Acaa1 (Acetyl-CoA acyltransferase 1) in Cavia porcellus

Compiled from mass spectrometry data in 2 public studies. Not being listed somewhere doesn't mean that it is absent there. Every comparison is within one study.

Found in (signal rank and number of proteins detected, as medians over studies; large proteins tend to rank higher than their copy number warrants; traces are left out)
choroid; no. 2000 of 6700 (1 study)
sclera; no. 2900 of 6100 (1 study)
retina; no. 3500 of 6600 (1 study)

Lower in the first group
aortic constriction plus isoproterenol heart failure vs sham control, in left ventricle free wall of guinea pig hearts: 1.4x (n=4)